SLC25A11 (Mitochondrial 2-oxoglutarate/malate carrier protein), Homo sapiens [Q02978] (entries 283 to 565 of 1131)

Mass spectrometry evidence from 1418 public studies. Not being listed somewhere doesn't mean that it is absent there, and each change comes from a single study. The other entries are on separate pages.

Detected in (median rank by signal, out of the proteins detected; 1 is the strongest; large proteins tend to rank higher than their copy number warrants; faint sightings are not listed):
• ovarian tumor — #1100 of 7300 (3 studies, 760 to 1100)
• regulatory T cells — #680 of 3100 (1 study)
• diffuse intrinsic pontine glioma cells — #630 of 2600 (1 study)
• A375 cells — #960 of 5900 (14 studies, middle half 780 to 1400)
• A549-ACE2 cells — #940 of 5700 (3 studies, 780 to 1400)
• HepG2 cells — #970 of 6000 (20 studies, middle half 750 to 1300)
• AGS cells — #910 of 5300 (3 studies, 710 to 980)
• THP-1 cells (Homo sapiens with Semliki Forest virus) — #880 of 4900 (1 study)
• ovary — #760 of 3600 (2 studies, 660 to 850)
• bone marrow — #780 of 3800 (2 studies, 440 to 1100)
• LPS141 cells — #1000 of 6600 (1 study)
• OVCAR-3 cells — #1100 of 7300 (3 studies, 530 to 1400)
• induced neurons — #970 of 5900 (5 studies, 290 to 1000)
• Hep3B2.1-7 cells — #1000 of 6600 (1 study)
• Jurkat cells — #1000 of 6500 (14 studies, middle half 790 to 1500)
• NCI-H1650 cells — #740 of 3300 (1 study)
• ascending colon — #610 of 2300 (1 study)
• UM-UC-3 cells — #830 of 4100 (2 studies, 650 to 1000)
• Capan-2 cells — #900 of 4900 (1 study)
• A549 cells — #1000 of 6200 (29 studies, middle half 790 to 1600)
• LP-1 cells — #1200 of 8100 (1 study)
• T24 cells — #980 of 5700 (3 studies, 610 to 1300)
• peripheral blood mononuclear cells — #1000 of 5900 (5 studies, 510 to 1700)
• Expi293F cells — #760 of 3400 (1 study)
• RT-112 cells — #660 of 2600 (1 study)
• esophagus — #760 of 3400 (5 studies, 550 to 1400)
• conventional CD4+ T cells — #710 of 3000 (1 study)
• small airway — #670 of 2600 (1 study)
• neural stem cells — #1200 of 8400 (2 studies, 840 to 1600)
• Huh7 cells (Homo sapiens with MERS coronavirus) — #1100 of 6900 (1 study)
• Ewing sarcoma xenograft tumors (Homo sapiens with Mus musculus) — #980 of 5600 (1 study)
• patient-derived tumoroids — #1100 of 6600 (1 study)
• astrocytes (Homo sapiens with Human immunodeficiency virus 1 with Severe acute respiratory syndrome coronavirus 2) — #980 of 5600 (1 study)
• HaCaT cells — #830 of 3900 (7 studies, 71 to 3400)
• H1944 cells — #680 of 2700 (1 study)
• subcutaneous adipose tissue — #830 of 3900 (3 studies, 750 to 1100)
• synovial membrane — #1100 of 7000 (1 study)
• HFF cells infected with parasites (Toxoplasma gondii with Homo sapiens) — #840 of 4000 (1 study)
• HPAF-II cells — #690 of 2700 (3 studies, 440 to 1300)
• peripheral blood leukocytes — #850 of 4100 (1 study)
• HSC-6 cells — #760 of 3200 (1 study)
• bone marrow-derived mesenchymal stromal cells — #340 of 650 (1 study)
• JHOC-5 cells — #1100 of 6900 (2 studies, 1100 to 1200)
• podocytes — #690 of 2700 (2 studies, 670 to 720)
• HT-29 cells — #1100 of 7100 (6 studies, 370 to 3900)
• pancreas — #910 of 4500 (5 studies, 650 to 1000)
• Huh7 xenograft tumor (Homo sapiens with Mus musculus) — #900 of 4400 (1 study)
• SUP-T1 cells — #700 of 2700 (2 studies, 650 to 750)
• NIH:OVCAR-3 cells — #950 of 4900 (1 study)
• Huh7 cells — #1100 of 6900 (13 studies, middle half 830 to 1400)
• SK-MEL-147 cells — #1200 of 8000 (1 study)
• NCI-H2030 cells — #1000 of 5600 (2 studies, 960 to 1100)
• neural progenitor cells — #1100 of 6500 (4 studies, 960 to 3200)
• NCI-H838 cells — #760 of 3100 (1 study)
• RD cells (Homo sapiens with Enterovirus A71) — #690 of 2600 (1 study)
• epidermal keratinocytes — #740 of 2900 (3 studies, 640 to 1400)
• proximal colon — #540 of 1600 (1 study)
• amygdala — #570 of 1700 (1 study)
• differentiated SH-SY5Y cells — #500 of 1300 (1 study)
• thymus — #760 of 3100 (1 study)
• glomeruli — #870 of 4000 (2 studies, 630 to 1100)
• vertebra bone marrow — #1000 of 5400 (1 study)
• distal colon — #550 of 1600 (1 study)
• BLM cells — #1200 of 7700 (1 study)
• H1299 cells — #1200 of 7300 (3 studies, 580 to 2200)
• frontal lobe — #750 of 3000 (1 study)
• MNT-1 cells — #1100 of 5800 (2 studies, 950 to 1200)
• cerebellar cortex — #540 of 1500 (1 study)
• HPB-ALL cells — #790 of 3200 (1 study)
• MDA-MB-231-LM2 cells — #1000 of 5600 (1 study)
• amniotic fluid cells — #720 of 2700 (1 study)
• mesangial cells — #1200 of 6800 (1 study)
• A549-ACE2 cells (Homo sapiens with Severe acute respiratory syndrome coronavirus 2) — #1100 of 5700 (3 studies, 890 to 1300)
• astrocytes (Homo sapiens with Severe acute respiratory syndrome coronavirus 2) — #1000 of 5600 (1 study)
• brown adipocytes — #780 of 3100 (1 study)
• SGBS preadipocytes — #720 of 2600 (1 study)
• 2-cell embryo — #1100 of 6100 (1 study)
• induced pluripotent stem cells — #1200 of 7300 (18 studies, middle half 900 to 2000)
• gastric cancer cell lines — #1200 of 7500 (1 study)
• terminal ileum — #550 of 1500 (1 study)
• differentiated neural progenitor cells — #1100 of 5900 (1 study)
• SW480 cells — #1100 of 6500 (9 studies, middle half 980 to 1700)
• HAP1 cells — #1200 of 7000 (12 studies, middle half 990 to 1600)
• VCaP cells — #1100 of 6300 (2 studies, 760 to 1500)
• MDA-MB-468 cells — #1100 of 5600 (5 studies, 820 to 2800)
• tubulointerstitium — #510 of 1300 (1 study)
• SK-HEP-1 cells — #860 of 3600 (1 study)
• IMR-32 cells — #810 of 3200 (1 study)
• SUM159PT cells — #1100 of 5600 (4 studies, 690 to 2200)
• OE19 cells — #820 of 3200 (1 study)
• U251 cells — #1100 of 5400 (3 studies, 810 to 1600)
• honeycomb cyst airway — #860 of 3500 (1 study)
• CD8+ T cells — #740 of 2600 (3 studies, 500 to 900)
• sputum — #740 of 2600 (1 study)
• brain parenchyma — #350 of 570 (1 study)
• EA.hy926 cells — #1300 of 7900 (2 studies)
• cardiac endothelial cells — #1300 of 8400 (1 study)
• CCRF-CEM cells — #880 of 3600 (1 study)
• glioblastoma tumor — #820 of 3100 (1 study)
• lung — #850 of 3400 (9 studies, middle half 790 to 1200)
• intervertebral disc (Homo sapiens with Mycobacterium tuberculosis) — #540 of 1400 (1 study)
• Tig120 fibroblasts — #860 of 3500 (1 study)
• DKFZ-BT40 cells — #1100 of 5600 (1 study)
• SCC-25 cells — #840 of 3300 (1 study)
• monocyte-derived mature dendritic cells — #920 of 3900 (1 study)
• HUVEC — #1200 of 6300 (6 studies, 400 to 2200)
• medulla oblongata — #800 of 2900 (1 study)
• stem cell-derived islets — #1000 of 4700 (1 study)
• breast lobules — #440 of 900 (1 study)
• NT2 cells — #1200 of 6100 (2 studies, 1100 to 1200)
• low-density neutrophils — #850 of 3200 (1 study)
• induced regulatory T cells — #880 of 3500 (1 study)
• MIA PaCa-2 cells — #1100 of 5200 (12 studies, middle half 850 to 1200)
• breast — #970 of 4200 (4 studies, 810 to 2400)
• colon — #980 of 4300 (8 studies, middle half 820 to 1100)
• SK-OV-3 cells — #1000 of 4800 (3 studies, 1000 to 1400)
• colon mucosa — #910 of 3700 (4 studies, 640 to 1100)
• SK-MEL-2 cells — #1200 of 6600 (1 study)
• thyroid — #680 of 2100 (2 studies, 470 to 890)
• HPNE cells — #1100 of 4900 (1 study)
• JeKo-1 cells — #1100 of 5500 (1 study)
• C-28/I2 cells — #930 of 3800 (1 study)
• brain microvascular endothelial cells — #1000 of 4900 (5 studies, 820 to 1800)
• coronary artery endothelial cells — #1000 of 4700 (3 studies, 1000 to 3200)
• imBMEP-A cells — #890 of 3500 (1 study)
• neuroepithelial stem cells — #860 of 3200 (1 study)
• blood platelets — #770 of 2600 (4 studies, 640 to 1100)
• Huh7 cells (Homo sapiens with SARS coronavirus) — #1200 of 6500 (1 study)
• granulosa cells — #960 of 4000 (4 studies, 560 to 1500)
• metastatic pancreatic ductal adenocarcinoma tumor — #1300 of 7000 (1 study)
• OCI-Ly1 cells — #1400 of 7900 (1 study)
• skin fibroblasts — #980 of 4100 (9 studies, middle half 760 to 1600)
• pancreatic tumor epithelium — #860 of 3200 (1 study)
• pancreatic neuroendocrine neoplasm — #1300 of 7000 (1 study)
• germinal vesicle oocytes — #1200 of 6000 (1 study)
• synovial fibroblasts — #1200 of 6000 (1 study)
• T cells — #940 of 3700 (7 studies, 660 to 1200)
• umbilical cord blood — #720 of 2200 (1 study)
• HMy2.C1R cells — #1400 of 7700 (1 study)
• oocytes — #680 of 1900 (1 study)
• glomerulus — #660 of 1800 (4 studies, 570 to 960)
• bone marrow mesenchymal stromal cells — #1100 of 4800 (2 studies, 710 to 1400)
• platelets — #890 of 3300 (6 studies, 570 to 1200)
• epidermis — #740 of 2300 (3 studies, 610 to 1100)
• chorionic villi — #430 of 770 (1 study)
• endothelial cells — #1000 of 4300 (1 study)
• lung alveoli — #640 of 1700 (1 study)
• DLD-1 cells — #1000 of 4200 (8 studies, middle half 960 to 1400)
• pheochromocytoma cells — #940 of 3600 (1 study)
• iPSC-derived retinal pigment epithelium — #1400 of 7600 (1 study)
• HCCLM3 cells — #1200 of 5800 (1 study)
• MCF7 cells — #1000 of 4200 (33 studies, middle half 720 to 1200)
• keratinocytes — #1000 of 4100 (6 studies, 430 to 2700)
• WM239A cells — #1300 of 7200 (1 study)
• PC-3 and PC-3M cells — #810 of 2600 (1 study)
• internal thoracic artery endothelial cells — #870 of 3000 (1 study)
• activated CD4+ T cells — #930 of 3400 (1 study)
• LS180 cells — #1600 of 11000 (1 study)
• alveolar type 2 epithelial cells — #810 of 2600 (1 study)
• SW1710 cells — #800 of 2500 (1 study)
• blood neutrophils — #980 of 3800 (9 studies, middle half 770 to 1100)
• osteosarcoma cells — #1300 of 7100 (1 study)
• melanoma — #1400 of 7300 (3 studies, 1300 to 3200)
• hippocampal graft (Homo sapiens with Mus musculus) — #1400 of 7600 (1 study)
• KARPAS-45 cells — #920 of 3400 (1 study)
• lung tumor — #1100 of 4700 (5 studies, 860 to 2200)
• BT40 cells — #1100 of 4600 (1 study)
• monocyte-derived mature dendritic cells (Homo sapiens with Human alphaherpesvirus 2) — #1000 of 3900 (1 study)
• placenta barrier model — #1300 of 7000 (1 study)
• dorsolateral prefrontal cortex — #860 of 2800 (1 study)
• SK-MEL-28 cells — #1300 of 7000 (2 studies, 330 to 2400)
• iPSC-derived midbrain progenitor cells — #1300 of 6700 (1 study)
• hepatic progenitor cells — #940 of 3400 (1 study)
• MOLT-16 cells — #940 of 3400 (1 study)
• epithelium overlying fibroblastic foci — #820 of 2500 (1 study)
• H441 cells — #1400 of 7600 (3 studies, 900 to 2500)
• Panc-1 cells — #1200 of 5900 (7 studies, 510 to 3700)
• MDA-MB-231 cells — #1100 of 4700 (33 studies, middle half 820 to 1500)
• tumor pericytes — #1200 of 5600 (1 study)
• AsPC-1 cells — #1000 of 4000 (3 studies, 1000 to 2400)
• neutrophils — #940 of 3200 (3 studies, 520 to 1600)
• 1321N1 cells — #1700 of 11000 (1 study)
• BT-549 cells — #1400 of 7000 (3 studies, 430 to 1700)
• KM12 cells — #1200 of 5500 (2 studies, 730 to 1700)
• AML cells — #1300 of 5800 (4 studies, 860 to 2000)
• LN-229 cells — #740 of 2000 (2 studies, 520 to 960)
• ECRF24 cells — #960 of 3300 (1 study)
• urinary bladder — #1100 of 4600 (1 study)
• CHLA-266 cells — #870 of 2700 (1 study)
• Panc 10.05 cells — #1200 of 5500 (1 study)
• U1 cells (Homo sapiens with Human immunodeficiency virus 1) — #1300 of 6400 (1 study)
• lung adenocarcinoma cells — #1400 of 7100 (2 studies, 490 to 2300)
• osteoblasts — #1400 of 7100 (1 study)
• bone marrow stromal cells — #890 of 2800 (2 studies, 500 to 1300)
• exocrine pancreas — #1300 of 5800 (2 studies, 1200 to 1300)
• kidney tubular epithelial cells — #1600 of 9200 (1 study)
• cardiac fibroblasts — #950 of 3200 (2 studies, 810 to 1100)
• cytotrophoblast progenitor cells — #910 of 2900 (1 study)
• RCC4 cells — #1300 of 6300 (1 study)
• aortic endothelial cells — #1600 of 8600 (1 study)
• pancreatic cancer cells — #1300 of 6300 (3 studies, 780 to 3300)
• OPM-2 cells — #1500 of 8100 (1 study)
• SEM cells — #1500 of 8100 (1 study)
• skin — #910 of 2900 (13 studies, middle half 470 to 1200)
• A1847 cells — #1100 of 4400 (1 study)
• visceral adipose tissue — #830 of 2400 (2 studies, 680 to 980)
• pancreatic tumor — #1200 of 5100 (4 studies, 920 to 2100)
• SW620 cells — #1200 of 5000 (6 studies, 620 to 1700)
• astrocytes — #1100 of 4000 (3 studies, 1000 to 1600)
• A673 cells — #1300 of 5900 (2 studies, 1100 to 1500)
• C3A cells — #1000 of 3400 (1 study)
• LN-18 cells — #820 of 2300 (1 study)
• lentoid bodies — #1600 of 8700 (1 study)
• breast tumor — #1000 of 3700 (6 studies, 770 to 1500)
• THP-1 macrophages — #1200 of 5200 (6 studies, 780 to 2200)
• pancreatic stellate cells — #1100 of 4200 (1 study)
• embryonic stem cells — #1500 of 7100 (6 studies, 1200 to 2900)
• cancer-associated fibroblasts — #1400 of 6700 (2 studies, 750 to 2100)
• monocyte-derived mature dendritic cells (Homo sapiens with Human alphaherpesvirus 1) — #1100 of 3900 (1 study)
• kidney organoids — #1100 of 3800 (2 studies, 860 to 1300)
• NCI-H1568 cells — #1500 of 7200 (1 study)
• urothelial tumor cells — #1100 of 3700 (1 study)
• mature monocyte-derived dendritic cells (Homo sapiens with human herpesvirus 2) — #1100 of 3800 (1 study)
• HMC3 cells — #1600 of 8100 (2 studies, 1500 to 1600)
• QBI-293 cells — #1500 of 7000 (1 study)
• VM-Cub-1 cells — #860 of 2400 (1 study)
• sensorimotor cortex — #1000 of 3200 (1 study)
• mature monocyte-derived dendritic cells — #1100 of 3800 (1 study)
• MD55A3 cells — #1500 of 7700 (1 study)
• urothelial tumoroids — #1100 of 3800 (1 study)
• dermal fibroblasts — #1300 of 5300 (10 studies, middle half 870 to 1600)
• trophectoderm stem cells — #970 of 3000 (1 study)
• A-498 cells — #1300 of 5300 (2 studies, 1200 to 1400)
• HT-1080 cells — #1300 of 5000 (5 studies, 650 to 1500)
• teratoma — #1000 of 3400 (1 study)
• WPMY-1 cells — #990 of 3100 (1 study)
• Huh7 cells (Homo sapiens with Severe acute respiratory syndrome coronavirus 2) — #1400 of 5900 (2 studies, 630 to 2100)
• UMRC-2 cells — #880 of 2400 (1 study)
• A549-ACE2 cells (Homo sapiens with Severe acute respiratory syndrome-related coronavirus) — #1400 of 5700 (1 study)
• GP2d cells — #1400 of 6200 (1 study)
• ventricular zone — #920 of 2600 (1 study)
• pleura — #1300 of 5500 (1 study)
• naive B cells — #1000 of 3300 (2 studies, 1000 to 1100)
• DU145 cells — #1400 of 6200 (2 studies, 910 to 1900)
• 2102Ep cells — #1000 of 3200 (1 study)
• pancreatic duct-like organoids — #1300 of 5200 (2 studies, 800 to 1800)
• blood outgrowth endothelial cells — #1700 of 8300 (1 study)
• low-grade serous ovarian cancer cells — #1100 of 3400 (1 study)
• P12-ICHIKAWA cells — #1100 of 3300 (1 study)
• liver endothelial cells — #1700 of 8400 (1 study)
• gastric tumor tissue — #710 of 1500 (1 study)
• MEL202 R625G-DEG cells — #1600 of 7900 (1 study)
• Huh-7 Lunet cells — #960 of 2700 (1 study)
• pericytes — #1500 of 6500 (1 study)
• SK-N-SH cells — #1100 of 3300 (1 study)
• kidney tubules — #1300 of 5000 (1 study)
• femoral artery — #1100 of 3600 (1 study)
• PEER cells — #1100 of 3400 (1 study)
• hCMEC/D3 cells — #1400 of 5500 (2 studies, 910 to 1800)
• pluripotent stem cell-derived neurons — #1200 of 4100 (1 study)
• colorectal tumor — #1200 of 4000 (5 studies, 760 to 1500)
• iPS cells — #1100 of 3400 (5 studies, 590 to 1200)
• middle temporal gyrus — #1100 of 3200 (1 study)
• Patu-T cells — #990 of 2800 (1 study)
• Caco-2 cells (Homo sapiens with Severe acute respiratory syndrome coronavirus 2) — #1300 of 5100 (4 studies, 1200 to 2900)
• A431 cells — #1500 of 6200 (4 studies, 740 to 1900)
• NCI-H929 cells — #1700 of 8500 (1 study)
• lung endothelial cells — #1700 of 8500 (1 study)
• monocyte-derived dendritic cells — #870 of 2100 (1 study)
• colon submucosa/wall — #1000 of 3000 (1 study)
• alveoli — #700 of 1400 (1 study)
• SW1990 cells — #1600 of 7000 (1 study)
• T-ALL cells — #1300 of 4800 (2 studies, 130 to 2500)
• H4 cells — #1400 of 5100 (1 study)
• HSB-2 cells — #1100 of 3300 (1 study)
• appendix — #860 of 2000 (1 study)
• mature monocyte-derived dendritic cells (Homo sapiens with human herpesvirus 1) — #1200 of 3800 (1 study)
• air-liquid interface bronchial epithelial cultures (Homo sapiens with Rhinovirus C) — #840 of 1900 (1 study)
• SNU-423 cells — #1600 of 6600 (1 study)
• UPMM3 cells — #1100 of 3200 (1 study)
• umbilical vein endothelial cells — #1200 of 4100 (6 studies, 500 to 1800)
• ACHN cells — #1100 of 3400 (1 study)
• GSC456 glioblastoma stem cells — #1600 of 7000 (1 study)